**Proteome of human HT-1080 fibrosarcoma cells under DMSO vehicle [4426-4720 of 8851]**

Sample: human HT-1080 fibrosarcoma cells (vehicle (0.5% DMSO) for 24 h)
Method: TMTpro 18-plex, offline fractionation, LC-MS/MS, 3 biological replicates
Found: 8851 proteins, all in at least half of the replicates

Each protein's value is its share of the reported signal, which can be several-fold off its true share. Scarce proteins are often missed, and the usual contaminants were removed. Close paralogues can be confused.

| rank | gene | name | share (ppm) |
| --- | --- | --- | --- |
| 4426 | CMTM6 | CKLF-like MARVEL transmembrane domain-containing protein 6 | 19 |
| 4427 | ALG6 | Dolichyl pyrophosphate Man9GlcNAc2 alpha-1,3-glucosyltransferase | 19 |
| 4428 | MTMR14 | Phosphatidylinositol-3,5-bisphosphate 3-phosphatase MTMR14 | 19 |
| 4429 | RAF1 | RAF proto-oncogene serine/threonine-protein kinase | 19 |
| 4430 | PMVK | Phosphomevalonate kinase | 19 |
| 4431 | AGAP3 | Arf-GAP with GTPase, ANK repeat and PH domain-containing protein 3 | 19 |
| 4432 | BRI3BP | Isoform of Q8WY22, BRI3 binding protein | 19 |
| 4433 | CDKN2C | Cyclin-dependent kinase 4 inhibitor C | 19 |
| 4434 | ETV3 | ETS translocation variant 3 | 19 |
| 4435 | IFITM2 | Isoform of Q01629, Interferon induced transmembrane protein 2 | 19 |
| 4436 | KBTBD4 | Kelch repeat and BTB domain-containing protein 4 | 19 |
| 4437 | GEMIN6 | Gem-associated protein 6 | 19 |
| 4438 | PLP2 | Proteolipid protein 2 | 19 |
| 4439 | EIPR1 | Isoform of Q53HC9, EARP and GARP complex-interacting protein 1 | 19 |
| 4440 | SDHAF4 | Succinate dehydrogenase assembly factor 4, mitochondrial | 19 |
| 4441 | VAV2 | Guanine nucleotide exchange factor VAV2 | 19 |
| 4442 | TDP1 | Tyrosyl-DNA phosphodiesterase 1 | 19 |
| 4443 | PIK3R2 | Phosphatidylinositol 3-kinase regulatory subunit beta | 19 |
| 4444 | RUNX2 | Runt-related transcription factor 2 | 19 |
| 4445 | AMOTL1 | Angiomotin-like protein 1 | 19 |
| 4446 | PANK3 | Pantothenate kinase 3 | 19 |
| 4447 | TLE5 | TLE family member 5 | 19 |
| 4448 | RNF149 | E3 ubiquitin-protein ligase RNF149 | 19 |
| 4449 | TOP3B | DNA topoisomerase 3-beta-1 | 19 |
| 4450 | CNOT4 | CCR4-NOT transcription complex subunit 4 | 19 |
| 4451 | ARL2BP | ADP-ribosylation factor-like protein 2-binding protein | 19 |
| 4452 | PHRF1 | PHD and RING finger domain-containing protein 1 | 19 |
| 4453 | ZGPAT | Zinc finger CCCH-type with G patch domain-containing protein | 19 |
| 4454 | GPS2 | Isoform of Q13227, G protein pathway suppressor 2 | 19 |
| 4455 | CHMP6 | Charged multivesicular body protein 6 | 19 |
| 4456 | SP110 | Sp110 nuclear body protein | 19 |
| 4457 | KDM3A | Lysine-specific demethylase 3A | 19 |
| 4458 | ATN1 | Atrophin-1 | 19 |
| 4459 | TRAFD1 | TRAF-type zinc finger domain-containing protein 1 | 19 |
| 4460 | PKD2 | Polycystin-2 | 19 |
| 4461 | STAT2 | Signal transducer and activator of transcription 2 | 19 |
| 4462 | ACAD10 | Acyl-CoA dehydrogenase family member 10 | 19 |
| 4463 | MVK | Mevalonate kinase | 19 |
| 4464 | PUS3 | tRNA pseudouridine(38/39) synthase | 19 |
| 4465 | ADA | Isoform of P00813, Adenosine deaminase | 19 |
| 4466 | TRMU | Mitochondrial tRNA-specific 2-thiouridylase 1 | 19 |
| 4467 | NDUFA3 | NADH dehydrogenase [ubiquinone] 1 alpha subcomplex subunit 3 | 19 |
| 4468 | CLTCL1 | Clathrin heavy chain 2 | 19 |
| 4469 | APC | Adenomatous polyposis coli protein | 19 |
| 4470 | KIF1C | Kinesin-like protein KIF1C | 19 |
| 4471 | PKP4 | Plakophilin-4 | 19 |
| 4472 | IL6ST | Interleukin-6 receptor subunit beta | 19 |
| 4473 | DPM3 | Dolichol-phosphate mannosyltransferase subunit 3 | 19 |
| 4474 | INPP5F | Phosphatidylinositide phosphatase SAC2 | 19 |
| 4475 | TTF2 | Transcription termination factor 2 | 19 |
| 4476 | IBTK | Inhibitor of Bruton tyrosine kinase | 19 |
| 4477 | DYM | Dymeclin | 19 |
| 4478 | L7N2F9 | readthrough, V-SNARE coiled-coil homology domain-containing protein | 19 |
| 4479 | SLC5A3 | Sodium/myo-inositol cotransporter | 19 |
| 4480 | SLC23A2 | Solute carrier family 23 member 2 | 19 |
| 4481 | MAPK9 | Mitogen-activated protein kinase 9 | 19 |
| 4482 | WWC2 | Protein WWC2 | 19 |
| 4483 | KIAA2013 | Uncharacterized protein KIAA2013 | 19 |
| 4484 | TP53I3 | Quinone oxidoreductase PIG3 | 19 |
| 4485 | SENP1 | Sentrin-specific protease 1 | 19 |
| 4486 | BRD1 | Bromodomain-containing protein 1 | 19 |
| 4487 | FBXO28 | F-box only protein 28 | 19 |
| 4488 | EXTL3 | Exostosin-like 3 | 19 |
| 4489 | RAPH1 | Ras-associated and pleckstrin homology domains-containing protein 1 | 19 |
| 4490 | LIMCH1 | LIM and calponin homology domains-containing protein 1 | 18 |
| 4491 | WNK4 | Serine/threonine-protein kinase WNK4 | 18 |
| 4492 | C2CD2L | Phospholipid transfer protein C2CD2L | 18 |
| 4493 | ATAD5 | ATPase family AAA domain-containing protein 5 | 18 |
| 4494 | CLCN7 | H(+)/Cl(-) exchange transporter 7 | 18 |
| 4495 | HIRA | Protein HIRA | 18 |
| 4496 | EIF4EBP1 | Eukaryotic translation initiation factor 4E-binding protein 1 | 18 |
| 4497 | CLCN3 | H(+)/Cl(-) exchange transporter 3 | 18 |
| 4498 | KIF21A | Kinesin-like protein KIF21A | 18 |
| 4499 | FOXP4 | Forkhead box protein P4 | 18 |
| 4500 | PHLDA3 | Pleckstrin homology-like domain family A member 3 | 18 |
| 4501 | RNF13 | E3 ubiquitin-protein ligase RNF13 | 18 |
| 4502 | CDC34 | Ubiquitin-conjugating enzyme E2 R1 | 18 |
| 4503 | HAUS8 | HAUS augmin-like complex subunit 8 | 18 |
| 4504 | APOOL | MICOS complex subunit MIC27 | 18 |
| 4505 | CBX4 | E3 SUMO-protein ligase CBX4 | 18 |
| 4506 | DNAJC17 | DnaJ homolog subfamily C member 17 | 18 |
| 4507 | CYTH1 | Isoform of Q15438, Cytohesin 1 | 18 |
| 4508 | TBC1D23 | TBC1 domain family member 23 | 18 |
| 4509 | BCAS2 | Pre-mRNA-splicing factor SPF27 | 18 |
| 4510 | RCC1L | RCC1-like G exchanging factor-like protein | 18 |
| 4511 | CCDC186 | Coiled-coil domain-containing protein 186 | 18 |
| 4512 | ACTN3 | Alpha-actinin-3 | 18 |
| 4513 | LCMT2 | tRNA wybutosine-synthesizing protein 4 | 18 |
| 4514 | GRB10 | Growth factor receptor-bound protein 10 | 18 |
| 4515 | CD82 | CD82 antigen | 18 |
| 4516 | JPH1 | Junctophilin-1 | 18 |
| 4517 | YEATS4 | YEATS domain-containing protein 4 | 18 |
| 4518 | RPS6KA1 | Ribosomal protein S6 kinase alpha-1 | 18 |
| 4519 | DCUN1D3 | DCN1-like protein 3 | 18 |
| 4520 | ZNF768 | Zinc finger protein 768 | 18 |
| 4521 | GNAI1 | Guanine nucleotide-binding protein G(i) subunit alpha-1 | 18 |
| 4522 | FAM107B | Protein FAM107B | 18 |
| 4523 | SPTY2D1 | Protein SPT2 homolog | 18 |
| 4524 | PTP4A2 | Protein tyrosine phosphatase type IVA 2 | 18 |
| 4525 | HSD17B11 | Estradiol 17-beta-dehydrogenase 11 | 18 |
| 4526 | LRCH4 | Leucine-rich repeat and calponin homology domain-containing protein 4 | 18 |
| 4527 | MANEA | Glycoprotein endo-alpha-1,2-mannosidase | 18 |
| 4528 | HEG1 | Isoform of Q9ULI3, Heart development protein with EGF like domains 1 | 18 |
| 4529 | SV2A | Synaptic vesicle glycoprotein 2A | 18 |
| 4530 | SDC4 | Syndecan-4 | 18 |
| 4531 | SETD1A | Histone-lysine N-methyltransferase SETD1A | 18 |
| 4532 | ZNF512B | Zinc finger protein 512B | 18 |
| 4533 | SGO2 | Shugoshin 2 | 18 |
| 4534 | SLC19A1 | Reduced folate transporter | 18 |
| 4535 | DSCC1 | Sister chromatid cohesion protein DCC1 | 18 |
| 4536 | XXYLT1 | Xyloside xylosyltransferase 1 | 18 |
| 4537 | TCF12 | Transcription factor 12 | 18 |
| 4538 | MOB3A | MOB kinase activator 3A | 18 |
| 4539 | STING1 | Stimulator of interferon genes protein | 18 |
| 4540 | EPB41 | Protein 4.1 | 18 |
| 4541 | ACTR8 | Actin-related protein 8 | 18 |
| 4542 | AVL9 | Late secretory pathway protein AVL9 homolog | 18 |
| 4543 | OSTM1 | Isoform of Q86WC4, Osteoclastogenesis associated transmembrane protein 1 | 18 |
| 4544 | ZMIZ1 | Zinc finger MIZ domain-containing protein 1 | 18 |
| 4545 | ATP23 | Mitochondrial inner membrane protease ATP23 homolog | 18 |
| 4546 | VANGL1 | Vang-like protein 1 | 18 |
| 4547 | ADCY3 | Isoform of O60266, Adenylate cyclase type 3 | 18 |
| 4548 | CHCHD5 | Coiled-coil-helix-coiled-coil-helix domain-containing protein 5 | 18 |
| 4549 | ALDH1A3 | Retinaldehyde dehydrogenase 3 | 18 |
| 4550 | AP1AR | AP-1 complex-associated regulatory protein | 18 |
| 4551 | EIF4ENIF1 | Eukaryotic translation initiation factor 4E transporter | 18 |
| 4552 | CBR3 | Carbonyl reductase [NADPH] 3 | 18 |
| 4553 | SSU72 | RNA polymerase II subunit A C-terminal domain phosphatase SSU72 | 18 |
| 4554 | EFR3A | Isoform of Q14156, EFR3 homolog A | 18 |
| 4555 | DECR2 | Peroxisomal 2,4-dienoyl-CoA reductase [(3E)-enoyl-CoA-producing] | 18 |
| 4556 | ZBTB7A | Zinc finger and BTB domain-containing protein 7A | 18 |
| 4557 | GLTP | Glycolipid transfer protein | 18 |
| 4558 | RSBN1L | Lysine-specific demethylase RSBN1L | 18 |
| 4559 | TGS1 | Trimethylguanosine synthase | 18 |
| 4560 | NTHL1 | Endonuclease III-like protein 1 | 18 |
| 4561 | FBXO38 | F-box only protein 38 | 18 |
| 4562 | RANBP9 | Ran-binding protein 9 | 18 |
| 4563 | SNRNP27 | U4/U6.U5 small nuclear ribonucleoprotein 27 kDa protein | 18 |
| 4564 | KCMF1 | E3 ubiquitin-protein ligase KCMF1 | 18 |
| 4565 | CRACR2A | EF-hand calcium-binding domain-containing protein 4B | 18 |
| 4566 | SOD2 | Superoxide dismutase [Mn], mitochondrial | 18 |
| 4567 | ISG15 | Ubiquitin-like protein ISG15 | 18 |
| 4568 | PROCR | Endothelial protein C receptor | 18 |
| 4569 | DTNA | Dystrobrevin alpha | 18 |
| 4570 | MACROD1 | Isoform of Q9BQ69, Mono-ADP ribosylhydrolase 1 | 18 |
| 4571 | GPR107 | Isoform of Q5VW38, G protein-coupled receptor 107 | 18 |
| 4572 | MED4 | Mediator of RNA polymerase II transcription subunit 4 | 18 |
| 4573 | C2orf69 | Mitochondrial protein C2orf69 | 17 |
| 4574 | MYL9 | Myosin regulatory light polypeptide 9 | 17 |
| 4575 | FTL | Ferritin light chain | 17 |
| 4576 | RNF2 | E3 ubiquitin-protein ligase RING2 | 17 |
| 4577 | PTRHD1 | Putative peptidyl-tRNA hydrolase PTRHD1 | 17 |
| 4578 | CENPS | Centromere protein S | 17 |
| 4579 | SLC4A2 | Anion exchange protein 2 | 17 |
| 4580 | TIMM29 | Mitochondrial import inner membrane translocase subunit Tim29 | 17 |
| 4581 | CCDC137 | Isoform of Q6PK04, Coiled-coil domain containing 137 | 17 |
| 4582 | GALNT14 | Polypeptide N-acetylgalactosaminyltransferase 14 | 17 |
| 4583 | AIDA | Axin interactor, dorsalization-associated protein | 17 |
| 4584 | CWF19L2 | CWF19-like protein 2 | 17 |
| 4585 | ARHGEF10 | Rho guanine nucleotide exchange factor 10 | 17 |
| 4586 | RIPOR1 | Rho family-interacting cell polarization regulator 1 | 17 |
| 4587 | RAB6D | Ras-related protein Rab-6D | 17 |
| 4588 | MCRS1 | Microspherule protein 1 | 17 |
| 4589 | FBXO11 | F-box only protein 11 | 17 |
| 4590 | TFE3 | Transcription factor E3 | 17 |
| 4591 | USP1 | Ubiquitin carboxyl-terminal hydrolase 1 | 17 |
| 4592 | SDF2L1 | Stromal cell-derived factor 2-like protein 1 | 17 |
| 4593 | ZDHHC17 | Palmitoyltransferase ZDHHC17 | 17 |
| 4594 | VPS72 | Vacuolar protein sorting-associated protein 72 homolog | 17 |
| 4595 | UBAC1 | Ubiquitin-associated domain-containing protein 1 | 17 |
| 4596 | TDRD3 | Tudor domain-containing protein 3 | 17 |
| 4597 | FCF1 | rRNA-processing protein FCF1 homolog | 17 |
| 4598 | GALK2 | N-acetylgalactosamine kinase | 17 |
| 4599 | ARHGEF40 | Rho guanine nucleotide exchange factor 40 | 17 |
| 4600 | TMED3 | Transmembrane emp24 domain-containing protein 3 | 17 |
| 4601 | ATG4B | Cysteine protease ATG4B | 17 |
| 4602 | NQO2 | Ribosyldihydronicotinamide dehydrogenase [quinone] | 17 |
| 4603 | TMEM115 | Transmembrane protein 115 | 17 |
| 4604 | FOXRED1 | FAD-dependent oxidoreductase domain-containing protein 1 | 17 |
| 4605 | C1GALT1 | Glycoprotein-N-acetylgalactosamine 3-beta-galactosyltransferase 1 | 17 |
| 4606 | NSD3 | Histone-lysine N-methyltransferase NSD3 | 17 |
| 4607 | PDXP | Chronophin | 17 |
| 4608 | LAMA5 | Laminin subunit alpha-5 | 17 |
| 4609 | NHSL1 | NHS-like protein 1 | 17 |
| 4610 | CYLD | Ubiquitin carboxyl-terminal hydrolase CYLD | 17 |
| 4611 | AIRIM | AFG2-interacting ribosome maturation factor | 17 |
| 4612 | SH3BP4 | SH3 domain-binding protein 4 | 17 |
| 4613 | CDC42EP2 | Cdc42 effector protein 2 | 17 |
| 4614 | MRPS6 | Small ribosomal subunit protein bS6m | 17 |
| 4615 | KDELR2 | ER lumen protein-retaining receptor 2 | 17 |
| 4616 | ZBTB8OS | Protein archease | 17 |
| 4617 | FOXP1 | Forkhead box protein P1 | 17 |
| 4618 | PYROXD1 | Pyridine nucleotide-disulfide oxidoreductase domain-containing protein 1 | 17 |
| 4619 | CHM | Rab proteins geranylgeranyltransferase component A 1 | 17 |
| 4620 | DAB2IP | Disabled homolog 2-interacting protein | 17 |
| 4621 | SGF29 | SAGA-associated factor 29 | 17 |
| 4622 | CHURC1 | Protein Churchill | 17 |
| 4623 | USP38 | Ubiquitin carboxyl-terminal hydrolase 38 | 17 |
| 4624 | LRP8 | Low-density lipoprotein receptor-related protein 8 | 17 |
| 4625 | USP33 | Ubiquitin carboxyl-terminal hydrolase 33 | 17 |
| 4626 | ABCB6 | ATP-binding cassette sub-family B member 6 | 17 |
| 4627 | FAM83G | Protein FAM83G | 17 |
| 4628 | RICTOR | Rapamycin-insensitive companion of mTOR | 17 |
| 4629 | URGCP | Up-regulator of cell proliferation | 17 |
| 4630 | PPT2 | Isoform of Q9UMR5, Lysosomal thioesterase PPT2 | 17 |
| 4631 | UBN1 | Ubinuclein-1 | 17 |
| 4632 | TMC7 | Transmembrane channel-like protein 7 | 17 |
| 4633 | C19orf47 | Uncharacterized protein C19orf47 | 17 |
| 4634 | MARK3 | MAP/microtubule affinity-regulating kinase 3 | 17 |
| 4635 | L2HGDH | L-2-hydroxyglutarate dehydrogenase, mitochondrial | 17 |
| 4636 | OSTC | Oligosaccharyltransferase complex subunit OSTC | 17 |
| 4637 | JCAD | Junctional cadherin 5-associated protein | 17 |
| 4638 | N4BP1 | NEDD4-binding protein 1 | 17 |
| 4639 | ARHGAP31 | Rho GTPase-activating protein 31 | 17 |
| 4640 | MTARC2 | Mitochondrial amidoxime reducing component 2 | 17 |
| 4641 | TAF6L | TAF6-like RNA polymerase II p300/CBP-associated factor-associated factor 65 kDa subunit 6L | 17 |
| 4642 | A0A3B3ISV5 | readthrough, Leucine-rich repeat-containing protein 57 | 17 |
| 4643 | CDIPT | Isoform of O14735, CDP-diacylglycerol--inositol 3-phosphatidyltransferase | 17 |
| 4644 | SASS6 | Spindle assembly abnormal protein 6 homolog | 17 |
| 4645 | DGLUCY | D-glutamate cyclase, mitochondrial | 17 |
| 4646 | SESN2 | Sestrin-2 | 17 |
| 4647 | TAOK2 | Serine/threonine-protein kinase TAO2 | 17 |
| 4648 | NRG1 | Pro-neuregulin-1, membrane-bound isoform | 17 |
| 4649 | HEATR6 | HEAT repeat-containing protein 6 | 17 |
| 4650 | EHD3 | EH domain-containing protein 3 | 17 |
| 4651 | EMC4 | ER membrane protein complex subunit 4 | 17 |
| 4652 | DCAF8 | DDB1- and CUL4-associated factor 8 | 17 |
| 4653 | HECTD3 | E3 ubiquitin-protein ligase HECTD3 | 17 |
| 4654 | SLC25A46 | Mitochondrial outer membrane protein SLC25A46 | 17 |
| 4655 | TERF2 | Telomeric repeat-binding factor 2 | 17 |
| 4656 | CAPN7 | Calpain-7 | 17 |
| 4657 | WDR37 | Isoform of Q9Y2I8, WD repeat domain 37 | 17 |
| 4658 | MYSM1 | Deubiquitinase MYSM1 | 17 |
| 4659 | JUN | Transcription factor Jun | 17 |
| 4660 | COA6 | Cytochrome c oxidase assembly factor 6 homolog | 16 |
| 4661 | APBB2 | Amyloid beta precursor protein binding family B member 2 | 16 |
| 4662 | FNIP1 | Folliculin-interacting protein 1 | 16 |
| 4663 | TMEM87B | Isoform of Q96K49, Transmembrane protein 87B | 16 |
| 4664 | COX15 | Heme A synthase COX15 | 16 |
| 4665 | SDSL | Serine dehydratase-like | 16 |
| 4666 | JMY | Junction-mediating and -regulatory protein | 16 |
| 4667 | TRAF6 | TNF receptor-associated factor 6 | 16 |
| 4668 | RIMOC1 | RAB7A-interacting MON1-CCZ1 complex subunit 1 | 16 |
| 4669 | KNSTRN | Small kinetochore-associated protein | 16 |
| 4670 | NT5C | 5'(3')-deoxyribonucleotidase, cytosolic type | 16 |
| 4671 | ING1 | Isoform of Q9UK53, Inhibitor of growth protein | 16 |
| 4672 | RTL8C | Retrotransposon Gag-like protein 8C | 16 |
| 4673 | GGA3 | ADP-ribosylation factor-binding protein GGA3 | 16 |
| 4674 | YIPF6 | Protein YIPF6 | 16 |
| 4675 | CROT | Peroxisomal carnitine O-octanoyltransferase | 16 |
| 4676 | CETN3 | Centrin-3 | 16 |
| 4677 | HSD17B8 | (3R)-3-hydroxyacyl-CoA dehydrogenase | 16 |
| 4678 | CENPK | Centromere protein K | 16 |
| 4679 | SLC39A13 | Zinc transporter ZIP13 | 16 |
| 4680 | PPP4R3B | Serine/threonine-protein phosphatase 4 regulatory subunit 3B | 16 |
| 4681 | EFNB2 | Ephrin-B2 | 16 |
| 4682 | MECP2 | Methyl-CpG-binding protein 2 | 16 |
| 4683 | BLZF1 | Golgin-45 | 16 |
| 4684 | ARFRP1 | ADP-ribosylation factor-related protein 1 | 16 |
| 4685 | NUFIP1 | FMR1-interacting protein NUFIP1 | 16 |
| 4686 | FRMD5 | FERM domain-containing protein 5 | 16 |
| 4687 | ZC2HC1A | Isoform of Q96GY0, Zinc finger C2HC-type containing 1A | 16 |
| 4688 | METTL1 | tRNA (guanine-N(7)-)-methyltransferase | 16 |
| 4689 | SLC9A7 | Isoform of Q96T83, Sodium/hydrogen exchanger | 16 |
| 4690 | G6PC3 | Glucose-6-phosphatase 3 | 16 |
| 4691 | BRCA1 | Breast cancer type 1 susceptibility protein | 16 |
| 4692 | ZFYVE1 | Isoform of Q9HBF4, Zinc finger FYVE-type containing 1 | 16 |
| 4693 | MTO1 | 5-taurinomethyluridine-[tRNA] synthase subunit MTO1, mitochondrial | 16 |
| 4694 | SATB2 | DNA-binding protein SATB2 | 16 |
| 4695 | MTMR2 | Phosphatidylinositol-3,5-bisphosphate 3-phosphatase MTMR2 | 16 |
| 4696 | CSRP2 | Isoform of Q16527, Cysteine and glycine rich protein 2 | 16 |
| 4697 | RNF7 | RING-box protein 2 | 16 |
| 4698 | LRIF1 | Ligand-dependent nuclear receptor-interacting factor 1 | 16 |
| 4699 | PAIP2 | Polyadenylate-binding protein-interacting protein 2 | 16 |
| 4700 | UBE2J1 | Ubiquitin-conjugating enzyme E2 J1 | 16 |
| 4701 | A0A1W2PP11 | readthrough, Peptidase S54 rhomboid domain-containing protein | 16 |
| 4702 | USF1 | Upstream stimulatory factor 1 | 16 |
| 4703 | PCIF1 | mRNA (2'-O-methyladenosine-N(6)-)-methyltransferase | 16 |
| 4704 | MOB2 | MOB kinase activator 2 | 16 |
| 4705 | MASTL | Serine/threonine-protein kinase greatwall | 16 |
| 4706 | WWP2 | NEDD4-like E3 ubiquitin-protein ligase WWP2 | 16 |
| 4707 | CHEK2 | Serine/threonine-protein kinase Chk2 | 16 |
| 4708 | CCDC97 | Coiled-coil domain-containing protein 97 | 16 |
| 4709 | WNT5A | Protein Wnt-5a | 16 |
| 4710 | RHBDF2 | Inactive rhomboid protein 2 | 16 |
| 4711 | ADAM15 | Disintegrin and metalloproteinase domain-containing protein 15 | 16 |
| 4712 | TTF1 | Transcription termination factor 1 | 16 |
| 4713 | C8orf82 | UPF0598 protein C8orf82 | 16 |
| 4714 | NAV3 | Neuron navigator 3 | 16 |
| 4715 | SOS1 | Son of sevenless homolog 1 | 16 |
| 4716 | CLN8 | Protein CLN8 | 16 |
| 4717 | HDHD2 | Haloacid dehalogenase-like hydrolase domain-containing protein 2 | 16 |
| 4718 | OGFOD3 | 2-oxoglutarate and iron-dependent oxygenase domain-containing protein 3 | 16 |
| 4719 | TIMM17B | Isoform of O60830, Translocase of inner mitochondrial membrane 17B | 16 |
| 4720 | SCPEP1 | Retinoid-inducible serine carboxypeptidase | 16 |